# Homo sapiens Testis-expressed protein 264 (TEX264) (entries 1 to 209 of 628)

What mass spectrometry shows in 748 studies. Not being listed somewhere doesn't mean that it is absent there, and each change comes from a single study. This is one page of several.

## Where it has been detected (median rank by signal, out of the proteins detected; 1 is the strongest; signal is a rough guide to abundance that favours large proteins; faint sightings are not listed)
• patient-derived glioblastoma cells | #450 of 4100 (1 study)
• SW1463 cells | #1100 of 8600 (1 study)
• KM12C cells | #960 of 6800 (1 study)
• MDA-MB-435 cells | #620 of 2000 (1 study)
• CD4+ T cells | #1300 of 7700 (2 studies, 1000 to 1600)
• NCI-H660 cells | #1500 of 9500 (1 study)
• prostate tumor orthograft (Homo sapiens with Mus musculus) | #870 of 3000 (1 study)
• HCT-15 cells | #1300 of 5900 (2 studies, 1200 to 1300)
• glioblastoma stem cells | #820 of 2500 (1 study)
• OMM2.3 cells | #960 of 3300 (1 study)
• KM12SM cells | #1400 of 6700 (1 study)
• THP-1 macrophages (Homo sapiens with Vaccinia virus) | #1500 of 7200 (1 study)
• 2-cell embryo | #1400 of 6100 (1 study)
• K029A cells | #1500 of 6600 (1 study)
• SK-MEL-2 cells | #1500 of 6600 (1 study)
• lymphoma cell lines | #1900 of 9100 (1 study)
• SNU-423 cells | #1600 of 6600 (1 study)
• Flp-In T-REx 293 cells | #1800 of 8300 (1 study)
• CD4+ CAR-T cells | #1400 of 5100 (1 study)
• OV231 cells | #1700 of 7200 (1 study)
• MNT-1 cells | #1500 of 5800 (2 studies, 1200 to 1800)
• microglia | #1700 of 7200 (1 study)
• PC-3 cells | #1700 of 6600 (8 studies, middle half 1500 to 2100)
• IMR-90 cells | #1800 of 7500 (1 study)
• KMS-34 cells | #1400 of 4700 (1 study)
• bone marrow mesenchymal stem cells | #1800 of 7100 (1 study)
• jejunal enteroids | #1800 of 6700 (1 study)
• kidney tubules | #1500 of 5000 (1 study)
• osteoblasts | #1800 of 7100 (1 study)
• LX-2 cells | #1900 of 7300 (2 studies, 1100 to 2600)
• testis | #1700 of 5700 (1 study)
• LS1034 cells | #2000 of 7900 (1 study)
• 22Rv1 cells | #1700 of 5600 (6 studies, 820 to 2400)
• OMM2.5 cells | #1300 of 3400 (1 study)
• HEL cells | #1700 of 5500 (1 study)
• HCCLM3 cells | #1800 of 5800 (1 study)
• THP-1 macrophages | #1700 of 5500 (6 studies, 1400 to 3100)
• SNU-C5 cells (Homo sapiens with Escherichia coli) | #2200 of 9100 (1 study)
• MFM223 and MDA-MB-231 cells | #1900 of 6900 (1 study)
• granulosa cells | #1500 of 4000 (4 studies, 1100 to 2000)
• adrenal gland | #1900 of 6300 (3 studies, 1400 to 2600)
• blood platelets | #1200 of 2600 (2 studies)
• sperm | #1700 of 5000 (5 studies, 1200 to 3200)
• RPMI-8226 cells | #1900 of 6200 (2 studies, 1800 to 1900)
• glioma stem cells | #2000 of 7000 (3 studies, 1700 to 4100)
• A549-hACE2 cells (Homo sapiens with Severe acute respiratory syndrome coronavirus 2) | #2000 of 6700 (1 study)
• Hs 578T cells | #1800 of 5800 (1 study)
• cholangiocytes | #2100 of 7500 (1 study)
• SNU-C5 cells | #2200 of 8000 (1 study)
• A673 cells | #1900 of 6300 (1 study)
• colorectal adenoma | #1800 of 5200 (2 studies, 1600 to 2000)
• A549-hACE2 cells | #2000 of 6700 (1 study)
• platelets | #1500 of 3500 (5 studies, 1100 to 1700)
• induced hepatocytes | #1900 of 5900 (1 study)
• U-87 MG cells | #2200 of 7900 (2 studies, 1600 to 2800)
• GAMG cells | #2100 of 7000 (2 studies, 1700 to 2500)
• iPSC-derived macrophages | #1800 of 5300 (3 studies, 1200 to 3200)
• SK-MEL-28 cells | #2100 of 7000 (2 studies, 1700 to 2600)
• N/TERT-1 keratinocytes | #2100 of 6900 (1 study)
• monocyte-derived macrophages | #1800 of 5000 (8 studies, middle half 1600 to 1900)
• cultured cancer cells | #2400 of 8300 (1 study)
• H441 cells | #2300 of 7600 (3 studies, 2100 to 3000)
• PSN1 cells | #2400 of 8900 (1 study)
• pancreatic cancer cells | #2100 of 6300 (3 studies, 520 to 3100)
• HEK293A cells | #1700 of 4400 (1 study)
• LS174T cells | #2000 of 6000 (1 study)
• mesenchymal stem cells | #2100 of 6300 (3 studies, 1800 to 5300)
• JHOC-5 cells | #2200 of 6900 (2 studies, 1000 to 3400)
• giant cell tumor of bone cells | #2300 of 7000 (1 study)
• H1299 cells | #2300 of 7500 (2 studies, 2000 to 2700)
• bone marrow mesenchymal stromal cells | #2100 of 5800 (1 study)
• MCF10A cells | #2200 of 6300 (7 studies, 1400 to 3400)
• SEM cells | #2500 of 8100 (1 study)
• A549 cells (Homo sapiens with Severe acute respiratory syndrome coronavirus 2) | #1800 of 4500 (3 studies, 1800 to 3300)
• kidney endothelial cells | #2500 of 8500 (1 study)
• SW480 cells | #2300 of 6900 (7 studies, 2200 to 5200)
• KM12 cells | #2100 of 5500 (2 studies, 1800 to 2300)
• colon goblet cells | #2300 of 6800 (1 study)
• LS180 cells | #2900 of 11000 (1 study)
• intestinal organoid monolayers (Homo sapiens with microbial community) | #2200 of 6300 (1 study)
• dermal microvascular endothelial cells | #2300 of 6700 (2 studies, 2000 to 2500)
• retinal pigment epithelium | #2400 of 7100 (1 study)
• dermal fibroblasts | #2100 of 5800 (5 studies, 1600 to 3500)
• Calu-3 cells | #2400 of 7400 (2 studies, 2200 to 2600)
• glioblastoma cells | #2300 of 6800 (4 studies, 2200 to 2300)
• SK-BR-3 cells | #2100 of 5700 (2 studies, 1500 to 2700)
• Huh7 cells (Homo sapiens with Severe acute respiratory syndrome coronavirus 2) | #2500 of 7600 (1 study)
• HFFF-TERT fibroblasts (Homo sapiens with human cytomegalovirus) | #2200 of 5800 (1 study)
• MCF7 and T47D cells | #2400 of 7400 (1 study)
• peripheral blood mononuclear cells | #2300 of 6500 (2 studies, 2200 to 2400)
• germinal vesicle oocytes | #2200 of 6000 (1 study)
• LNCaP cells | #2200 of 6000 (7 studies, 1400 to 2700)
• lung endothelial cells | #2600 of 8500 (1 study)
• D283 Med cells | #2800 of 9600 (1 study)
• intestine | #1500 of 2600 (1 study)
• EA.hy926 cells | #2600 of 7900 (2 studies, 1600 to 3500)
• OCI-AML3 cells | #2100 of 5200 (2 studies, 1400 to 2800)
• proximal tubular epithelial cells | #2300 of 6400 (1 study)
• MEL202 R625G-DEG cells | #2600 of 7900 (1 study)
• BT-549 cells | #2400 of 7000 (3 studies, 2100 to 2500)
• MDA-MB-231-LM2 cells | #2200 of 5600 (1 study)
• hepatic stellate cells | #2400 of 6400 (1 study)
• CHP-212 cells | #1300 of 1900 (1 study)
• Hep3B2.1-7 cells | #2400 of 6600 (1 study)
• skin fibroblasts | #2200 of 5700 (3 studies, 1600 to 6000)
• leukemic stem/progenitor cells | #2700 of 7800 (1 study)
• HL-60 cells | #2200 of 5500 (2 studies, 1900 to 2600)
• HSMM-C3 cells | #1900 of 4100 (1 study)
• MV4-11 cells | #2400 of 6300 (6 studies, 1300 to 2900)
• A549 cells | #2500 of 6700 (22 studies, middle half 2100 to 3200)
• liver sinusoidal endothelial cells | #2500 of 6800 (1 study)
• cardiac fibroblasts | #1900 of 3900 (1 study)
• RH36 cells | #2000 of 4300 (1 study)
• T cells | #2200 of 5100 (3 studies, 1600 to 2200)
• skin tumor | #2500 of 6500 (1 study)
• mature monocyte-derived dendritic cells (Homo sapiens with human herpesvirus 2) | #1900 of 3800 (1 study)
• Huh7 cells | #2600 of 7400 (9 studies, middle half 2400 to 3300)
• HPAC cells | #2400 of 6100 (1 study)
• OCI-Ly1 cells | #2700 of 7900 (1 study)
• liver endothelial cells | #2800 of 8400 (1 study)
• brain endothelial cells | #2800 of 8500 (1 study)
• lung tumor | #2500 of 6800 (2 studies, 2500 to 2600)
• 293T cells | #2700 of 7600 (1 study)
• 293T cells (Homo sapiens with Severe acute respiratory syndrome coronavirus 2) | #2700 of 7600 (1 study)
• mesangial cells | #2600 of 6800 (1 study)
• soleus muscle | #1900 of 3600 (1 study)
• Calu-3 cells (Homo sapiens with Severe acute respiratory syndrome coronavirus 2) | #2700 of 7400 (3 studies, 2500 to 3700)
• Huh7 cells (Homo sapiens with MERS coronavirus) | #2600 of 6900 (1 study)
• LPS141 cells | #2500 of 6600 (1 study)
• cervical squamous cell carcinoma cells | #2500 of 6300 (1 study)
• osteosarcoma cells | #2600 of 7100 (1 study)
• NCI-H2030 cells | #2500 of 6200 (1 study)
• A549-ACE2 cells | #2400 of 6000 (2 studies, 2100 to 2800)
• MM.1S cells | #2400 of 5900 (5 studies, 1900 to 3400)
• brain organoids (Homo sapiens with Oropouche virus) | #2300 of 5200 (1 study)
• Panc-1 cells | #2600 of 6600 (5 studies, 1700 to 2800)
• mature monocyte-derived dendritic cells (Homo sapiens with human herpesvirus 1) | #1900 of 3800 (1 study)
• A549 cells (Homo sapiens with Influenza A virus) | #2700 of 7100 (4 studies, 1600 to 3000)
• HepG2 cells | #2600 of 7000 (16 studies, middle half 1900 to 3300)
• coronary artery endothelial cells | #2200 of 4800 (1 study)
• PEO1 cells | #2500 of 6300 (1 study)
• blood outgrowth endothelial cells | #2900 of 8300 (1 study)
• MRC-5 cells | #2400 of 5900 (1 study)
• MCF-7 cells | #2600 of 6600 (17 studies, middle half 2200 to 2900)
• Huh7 cells (Homo sapiens with SARS coronavirus) | #2600 of 6500 (1 study)
• MRC-5 cells (Homo sapiens with Simian adenovirus Y25 with Severe acute respiratory syndrome coronavirus 2) | #2500 of 5900 (1 study)
• valve interstitial cells | #2800 of 7600 (1 study)
• glioblastoma primary cells | #1800 of 3200 (1 study)
• DLD-1 cells | #2600 of 6600 (5 studies, 1900 to 3000)
• 1BR3-hTERT cells | #2800 of 7400 (1 study)
• U-937 cells | #2500 of 5800 (5 studies, 1500 to 3100)
• pericytes (Homo sapiens with Severe acute respiratory syndrome coronavirus 2) | #2600 of 6500 (1 study)
• fibroblasts | #2400 of 5700 (6 studies, 1600 to 4000)
• MDA-MB-231 cells | #2300 of 4900 (25 studies, middle half 1800 to 2500)
• MUTZ-3 cells | #2100 of 4200 (1 study)
• primary hepatocytes | #2400 of 5400 (2 studies, 2300 to 2500)
• colorectal cancer organoids | #2600 of 6200 (1 study)
• prostate cancer organoids | #2700 of 7100 (1 study)
• BEAS-2B cells | #2300 of 5100 (2 studies, 1600 to 3100)
• pericytes (Homo sapiens with Human immunodeficiency virus 1 with Severe acute respiratory syndrome coronavirus 2) | #2600 of 6500 (1 study)
• AML cells | #2500 of 6000 (3 studies, 2300 to 2600)
• patient-derived tumoroids | #2700 of 6600 (1 study)
• SCC13 cells | #2200 of 4400 (1 study)
• OECM-1 cells | #2700 of 6700 (1 study)
• telencephalic organoids | #2500 of 5900 (1 study)
• kidney | #2600 of 6400 (1 study)
• aortic endothelial cells | #2600 of 6100 (2 studies, 2300 to 2900)
• HT-29 cells | #3200 of 9100 (3 studies, 3000 to 4500)
• GSC456 glioblastoma stem cells | #2800 of 7000 (1 study)
• cardiac endothelial cells | #3100 of 8400 (1 study)
• intermediate monocytes | #2200 of 4100 (1 study)
• HEK293T cells | #2600 of 5800 (27 studies, middle half 2300 to 3400)
• Burkitt lymphoma tumor | #2400 of 4900 (1 study)
• SCC61 cells | #2000 of 3300 (1 study)
• differentiated neurons | #1900 of 3200 (1 study)
• monocyte-derived mature dendritic cells (Homo sapiens with Human alphaherpesvirus 1) | #2100 of 3900 (1 study)
• OCI-AML2 cells | #2500 of 5200 (2 studies, 1900 to 3000)
• mature monocyte-derived dendritic cells | #2100 of 3800 (1 study)
• prostate cancer cells | #3100 of 8400 (2 studies, 2100 to 4200)
• LGG275 astrocytoma cells | #2500 of 5300 (1 study)
• neural progenitor cells | #2900 of 7300 (3 studies, 1300 to 4800)
• pericytes | #2800 of 6500 (1 study)
• MOLT-4 cells | #2600 of 5600 (2 studies, 2300 to 2800)
• UPMD2 cells | #1900 of 3200 (1 study)
• RD cells | #3000 of 7700 (2 studies, 2700 to 3400)
• neuroepithelial stem cells | #2000 of 3200 (1 study)
• KM12L4a cells | #2600 of 5600 (1 study)
• Mono-Mac-6 cells | #2700 of 6000 (1 study)
• ARPE-19 cells | #2800 of 6600 (2 studies, 2600 to 3000)
• MOLM-13 cells | #3000 of 7600 (2 studies, 2800 to 3200)
• colon organoids | #3000 of 7500 (1 study)
• iPSC-derived astrocytes | #2900 of 6800 (4 studies, 2500 to 3300)
• NCI-H929 cells | #3200 of 8500 (1 study)
• monocyte-derived mature dendritic cells (Homo sapiens with Human alphaherpesvirus 2) | #2200 of 3900 (1 study)
• synovial fibroblasts | #2200 of 4100 (2 studies, 1500 to 3000)
• tumor-associated macrophages | #2400 of 4700 (2 studies, 1500 to 3200)
• DU145 cells | #2800 of 6200 (2 studies, 2600 to 2900)
• HT-1080 cells | #2500 of 5000 (5 studies, 1700 to 4900)
• AsPC-1 cells | #2900 of 6700 (1 study)
• MO3.13 cells | #2000 of 3100 (1 study)
• 1321N1 cells | #3700 of 11000 (1 study)
• skeletal muscle | #2400 of 4400 (2 studies, 2300 to 2400)
• PLB-985 cells | #2700 of 5900 (1 study)
• MM6 cells | #2700 of 5900 (1 study)
• OE33 cells | #2600 of 5500 (1 study)
• astrocytes (Homo sapiens with Human immunodeficiency virus 1 with Severe acute respiratory syndrome coronavirus 2) | #2700 of 5600 (1 study)
• A375 cells | #2800 of 6100 (9 studies, middle half 2400 to 3700)
• MIA PaCa-2 cells | #3000 of 6800 (5 studies, 2500 to 3900)
• iPSC-derived microglia | #2900 of 6500 (3 studies, 1800 to 3500)